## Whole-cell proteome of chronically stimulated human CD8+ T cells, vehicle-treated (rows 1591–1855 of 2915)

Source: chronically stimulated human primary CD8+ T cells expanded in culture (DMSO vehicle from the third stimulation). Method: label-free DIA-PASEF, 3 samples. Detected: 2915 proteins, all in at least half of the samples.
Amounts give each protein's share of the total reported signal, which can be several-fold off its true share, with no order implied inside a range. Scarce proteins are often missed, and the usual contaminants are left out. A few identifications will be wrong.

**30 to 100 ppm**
{"gene": "AAGAB", "accession": "Q6PD74"}
{"gene": "ACAD8", "accession": "Q9UKU7"}
{"gene": "ACIN1", "accession": "Q9UKV3"}
{"gene": "ACOT13", "accession": "Q9NPJ3"}
{"gene": "ADA", "accession": "P00813"}
{"gene": "AFG3L2", "accession": "Q9Y4W6"}
{"gene": "AMPD2", "accession": "Q01433"}
{"gene": "ANKHD1", "accession": "Q8IWZ3"}
{"gene": "AP1G1", "accession": "O43747"}
{"gene": "AP1S1", "accession": "P61966"}
{"gene": "APIP", "accession": "Q96GX9"}
{"gene": "APOL2", "accession": "Q9BQE5"}
{"gene": "ARFGAP1", "accession": "Q8N6T3"}
{"gene": "ARL8B", "accession": "Q9NVJ2"}
{"gene": "ATL3", "accession": "Q6DD88"}
{"gene": "ATP2A3", "accession": "Q93084"}
{"gene": "ATP2B4", "accession": "P23634"}
{"gene": "ATP5MK", "accession": "Q96IX5"}
{"gene": "ATP6V1G1", "accession": "O75348"}
{"gene": "ATP6V1H", "accession": "Q9UI12"}
{"gene": "BABAM1", "accession": "Q9NWV8"}
{"gene": "BCAT1", "accession": "P54687"}
{"gene": "BCL2L1", "accession": "Q07817"}
{"gene": "BORCS5", "accession": "Q969J3"}
{"gene": "BRAT1", "accession": "Q6PJG6"}
{"gene": "BTF3", "accession": "P20290"}
{"gene": "BYSL", "accession": "Q13895"}
{"gene": "CARM1", "accession": "Q86X55"}
{"gene": "CASP8", "accession": "Q14790"}
{"gene": "CBL", "accession": "P22681"}
{"gene": "CBR4", "accession": "Q8N4T8"}
{"gene": "CCDC22", "accession": "O60826"}
{"gene": "CCNK", "accession": "O75909"}
{"gene": "CD63", "accession": "P08962"}
{"gene": "CD8B", "accession": "P10966"}
{"gene": "CDC5L", "accession": "Q99459"}
{"gene": "CDIPT", "accession": "O14735"}
{"gene": "CDK1", "accession": "P06493"}
{"gene": "CDK5", "accession": "Q00535"}
{"gene": "CEBPZ", "accession": "Q03701"}
{"gene": "CELF1", "accession": "Q92879"}
{"gene": "CFAP20", "accession": "Q9Y6A4"}
{"gene": "CKAP5", "accession": "Q14008"}
{"gene": "CLPTM1", "accession": "O96005"}
{"gene": "CNP", "accession": "P09543"}
{"gene": "COPG2", "accession": "Q9UBF2"}
{"gene": "COPS6", "accession": "Q7L5N1"}
{"gene": "CPSF1", "accession": "Q10570"}
{"gene": "CPSF3", "accession": "Q9UKF6"}
{"gene": "CPSF7", "accession": "Q8N684"}
{"gene": "CRELD2", "accession": "Q6UXH1"}
{"gene": "CRTAM", "accession": "O95727"}
{"gene": "CSNK1A1", "accession": "P48729"}
{"gene": "CSNK2A2", "accession": "P19784"}
{"gene": "CTSW", "accession": "P56202"}
{"gene": "CUL1", "accession": "Q13616"}
{"gene": "CUL2", "accession": "Q13617"}
{"gene": "CUSTOS", "accession": "Q96C57"}
{"gene": "CXCR3", "accession": "P49682"}
{"gene": "DAP3", "accession": "P51398"}
{"gene": "DARS2", "accession": "Q6PI48"}
{"gene": "DCPS", "accession": "Q96C86"}
{"gene": "DCTD", "accession": "P32321"}
{"gene": "DDI2", "accession": "Q5TDH0"}
{"gene": "DDX27", "accession": "Q96GQ7"}
{"gene": "DEF6", "accession": "Q9H4E7"}
{"gene": "DHCR7", "accession": "Q9UBM7"}
{"gene": "DHPS", "accession": "P49366"}
{"gene": "DHRS7B", "accession": "Q6IAN0"}
{"gene": "DNAJC11", "accession": "Q9NVH1"}
{"gene": "DNAJC13", "accession": "O75165"}
{"gene": "DNPH1", "accession": "O43598"}
{"gene": "DPP4", "accession": "P27487"}
{"gene": "ECHDC1", "accession": "Q9NTX5"}
{"gene": "ECPAS", "accession": "Q5VYK3"}
{"gene": "EED", "accession": "O75530"}
{"gene": "EIF4A2", "accession": "Q14240"}
{"gene": "EMG1", "accession": "Q92979"}
{"gene": "EXOSC3", "accession": "Q9NQT5"}
{"gene": "FAF2", "accession": "Q96CS3"}
{"gene": "FAM114A2", "accession": "Q9NRY5"}
{"gene": "FAS", "accession": "P25445"}
{"gene": "FBXO22", "accession": "Q8NEZ5"}
{"gene": "FBXO7", "accession": "Q9Y3I1"}
{"gene": "GAK", "accession": "O14976"}
{"gene": "GATD3", "accession": "P0DPI2"}
{"gene": "GBF1", "accession": "Q92538"}
{"gene": "GGCT", "accession": "O75223"}
{"gene": "GHITM", "accession": "Q9H3K2"}
{"gene": "GLMN", "accession": "Q92990"}
{"gene": "GNG8", "accession": "Q9UK08"}
{"gene": "GNLY", "accession": "P22749"}
{"gene": "GNPDA1", "accession": "P46926"}
{"gene": "GNPNAT1", "accession": "Q96EK6"}
{"gene": "GPX4", "accession": "P36969"}
{"gene": "GRB2", "accession": "P62993"}
{"gene": "GRHPR", "accession": "Q9UBQ7"}
{"gene": "GRIPAP1", "accession": "Q4V328"}
{"gene": "GSDMD", "accession": "P57764"}
{"gene": "GSPT2", "accession": "Q8IYD1"}
{"gene": "GTPBP1", "accession": "O00178"}
{"gene": "HACD3", "accession": "Q9P035"}
{"gene": "HDDC2", "accession": "Q7Z4H3"}
{"gene": "HEATR3", "accession": "Q7Z4Q2"}
{"gene": "HEXA", "accession": "P06865"}
{"gene": "HIBADH", "accession": "P31937"}
{"gene": "HLA-DPA1", "accession": "P20036"}
{"gene": "HMOX2", "accession": "P30519"}
{"gene": "HSD17B8", "accession": "Q92506"}
{"gene": "HSPA13", "accession": "P48723"}
{"gene": "HYPK", "accession": "Q9NX55"}
{"gene": "IDH3B", "accession": "O43837"}
{"gene": "IFIH1", "accession": "Q9BYX4"}
{"gene": "IFIT5", "accession": "Q13325"}
{"gene": "IK", "accession": "Q13123"}
{"gene": "IL18R1", "accession": "Q13478"}
{"gene": "IST1", "accession": "P53990"}
{"gene": "ITGA4", "accession": "P13612"}
{"gene": "JMJD6", "accession": "Q6NYC1"}
{"gene": "KIF11", "accession": "P52732"}
{"gene": "KIF4A", "accession": "O95239"}
{"gene": "LAG3", "accession": "P18627"}
{"gene": "LAMTOR1", "accession": "Q6IAA8"}
{"gene": "LAS1L", "accession": "Q9Y4W2"}
{"gene": "LCMT1", "accession": "Q9UIC8"}
{"gene": "LPCAT1", "accession": "Q8NF37"}
{"gene": "LSG1", "accession": "Q9H089"}
{"gene": "LSM8", "accession": "O95777"}
{"gene": "MAGED2", "accession": "Q9UNF1"}
{"gene": "MAPRE1", "accession": "Q15691"}
{"gene": "MEMO1", "accession": "Q9Y316"}
{"gene": "METAP2", "accession": "P50579"}
{"gene": "METTL1", "accession": "Q9UBP6"}
{"gene": "MRPL11", "accession": "Q9Y3B7"}
{"gene": "MRPL17", "accession": "Q9NRX2"}
{"gene": "MRPS2", "accession": "Q9Y399"}
{"gene": "MT-ND1", "accession": "P03886"}
{"gene": "MTAP", "accession": "Q13126"}
{"gene": "MTX1", "accession": "Q13505"}
{"gene": "MVD", "accession": "P53602"}
{"gene": "NCAPD2", "accession": "Q15021"}
{"gene": "NCAPH", "accession": "Q15003"}
{"gene": "NCBP1", "accession": "Q09161"}
{"gene": "NDRG3", "accession": "Q9UGV2"}
{"gene": "NDUFAF2", "accession": "Q8N183"}
{"gene": "NDUFB8", "accession": "O95169"}
{"gene": "NGLY1", "accession": "Q96IV0"}
{"gene": "NIPSNAP3A", "accession": "Q9UFN0"}
{"gene": "NOB1", "accession": "Q9ULX3"}
{"gene": "NOC2L", "accession": "Q9Y3T9"}
{"gene": "NPLOC4", "accession": "Q8TAT6"}
{"gene": "NT5C3A", "accession": "Q9H0P0"}
{"gene": "NUB1", "accession": "Q9Y5A7"}
{"gene": "NUCB2", "accession": "P80303"}
{"gene": "NUFIP2", "accession": "Q7Z417"}
{"gene": "NUP133", "accession": "Q8WUM0"}
{"gene": "NUP37", "accession": "Q8NFH4"}
{"gene": "NUP58", "accession": "Q9BVL2"}
{"gene": "NUP88", "accession": "Q99567"}
{"gene": "NXF1", "accession": "Q9UBU9"}
{"gene": "OSBP", "accession": "P22059"}
{"gene": "OVCA2", "accession": "Q8WZ82"}
{"gene": "PAAF1", "accession": "Q9BRP4"}
{"gene": "PAG1", "accession": "Q9NWQ8"}
{"gene": "PAPOLA", "accession": "P51003"}
{"gene": "PBK", "accession": "Q96KB5"}
{"gene": "PELO", "accession": "Q9BRX2"}
{"gene": "PEPD", "accession": "P12955"}
{"gene": "PES1", "accession": "O00541"}
{"gene": "PEX11B", "accession": "O96011"}
{"gene": "PITRM1", "accession": "Q5JRX3"}
{"gene": "PLBD2", "accession": "Q8NHP8"}
{"gene": "PLCG1", "accession": "P19174"}
{"gene": "PLIN3", "accession": "O60664"}
{"gene": "PLS1", "accession": "Q14651"}
{"gene": "PMVK", "accession": "Q15126"}
{"gene": "PNN", "accession": "Q9H307"}
{"gene": "PNO1", "accession": "Q9NRX1"}
{"gene": "POLR2A", "accession": "P24928"}
{"gene": "POP1", "accession": "Q99575"}
{"gene": "PPIL1", "accession": "Q9Y3C6"}
{"gene": "PPP1R12A", "accession": "O14974"}
{"gene": "PPP2R2A", "accession": "P63151"}
{"gene": "PPP3R1", "accession": "P63098"}
{"gene": "PPP4R2", "accession": "Q9NY27"}
{"gene": "PRKAR2A", "accession": "P13861"}
{"gene": "PRPSAP2", "accession": "O60256"}
{"gene": "PSMB5", "accession": "P28074"}
{"gene": "PSMD10", "accession": "O75832"}
{"gene": "PSME4", "accession": "Q14997"}
{"gene": "PSMF1", "accession": "Q92530"}
{"gene": "PSMG2", "accession": "Q969U7"}
{"gene": "PTBP3", "accession": "O95758"}
{"gene": "PTCD3", "accession": "Q96EY7"}
{"gene": "PTPN11", "accession": "Q06124"}
{"gene": "PUM3", "accession": "Q15397"}
{"gene": "PWP1", "accession": "Q13610"}
{"gene": "QDPR", "accession": "P09417"}
{"gene": "RAB3GAP2", "accession": "Q9H2M9"}
{"gene": "RAB5B", "accession": "P61020"}
{"gene": "RAD23A", "accession": "P54725"}
{"gene": "RAVER1", "accession": "Q8IY67"}
{"gene": "RDH11", "accession": "Q8TC12"}
{"gene": "REL", "accession": "Q04864"}
{"gene": "REXO2", "accession": "Q9Y3B8"}
{"gene": "RFC2", "accession": "P35250"}
{"gene": "RMDN1", "accession": "Q96DB5"}
{"gene": "RPE", "accession": "Q96AT9"}
{"gene": "RPL36A", "accession": "P83881"}
{"gene": "RRAS2", "accession": "P62070"}
{"gene": "RUFY1", "accession": "Q96T51"}
{"gene": "SAP18", "accession": "O00422"}
{"gene": "SAP30BP", "accession": "Q9UHR5"}
{"gene": "SAR1B", "accession": "Q9Y6B6"}
{"gene": "SASH3", "accession": "O75995"}
{"gene": "SCLY", "accession": "Q96I15"}
{"gene": "SEC23A", "accession": "Q15436"}
{"gene": "SEC24D", "accession": "O94855"}
{"gene": "SEC61A1", "accession": "P61619"}
{"gene": "SEC63", "accession": "Q9UGP8"}
{"gene": "SEMA4D", "accession": "Q92854"}
{"gene": "SHPK", "accession": "Q9UHJ6"}
{"gene": "SKIC8", "accession": "Q9GZS3"}
{"gene": "SLC25A17", "accession": "O43808"}
{"gene": "SLC25A20", "accession": "O43772"}
{"gene": "SLC27A4", "accession": "Q6P1M0"}
{"gene": "SMC1A", "accession": "Q14683"}
{"gene": "SNAP23", "accession": "O00161"}
{"gene": "SNRPGP15/SNRPG", "accession": "A8MWD9"}
{"gene": "SNX17", "accession": "Q15036"}
{"gene": "SON", "accession": "P18583"}
{"gene": "SPTBN1", "accession": "Q01082"}
{"gene": "SRPK1", "accession": "Q96SB4"}
{"gene": "STK17B", "accession": "O94768"}
{"gene": "STT3B", "accession": "Q8TCJ2"}
{"gene": "STXBP2", "accession": "Q15833"}
{"gene": "SYAP1", "accession": "Q96A49"}
{"gene": "SYNGR2", "accession": "O43760"}
{"gene": "TBCA", "accession": "O75347"}
{"gene": "TCERG1", "accession": "O14776"}
{"gene": "THUMPD3", "accession": "Q9BV44"}
{"gene": "TIMM21", "accession": "Q9BVV7"}
{"gene": "TM9SF4", "accession": "Q92544"}
{"gene": "TMEM205", "accession": "Q6UW68"}
{"gene": "TNPO2", "accession": "O14787"}
{"gene": "TOMM34", "accession": "Q15785"}
{"gene": "TPD52", "accession": "P55327"}
{"gene": "TST", "accession": "Q16762"}
{"gene": "TXNIP", "accession": "Q9H3M7"}
{"gene": "UBE2C", "accession": "O00762"}
{"gene": "UBE2O", "accession": "Q9C0C9"}
{"gene": "UBE2Z", "accession": "Q9H832"}
{"gene": "UBQLN4", "accession": "Q9NRR5"}
{"gene": "UCKL1", "accession": "Q9NWZ5"}
{"gene": "UFC1", "accession": "Q9Y3C8"}
{"gene": "USP47", "accession": "Q96K76"}
{"gene": "VAT1", "accession": "Q99536"}
{"gene": "VAV1", "accession": "P15498"}
{"gene": "WDR26", "accession": "Q9H7D7"}
{"gene": "WDR43", "accession": "Q15061"}
{"gene": "WDR82", "accession": "Q6UXN9"}
{"gene": "WIPF1", "accession": "O43516"}
{"gene": "YBX3", "accession": "P16989"}
{"gene": "YKT6", "accession": "O15498"}
{"gene": "ZWILCH", "accession": "Q9H900"}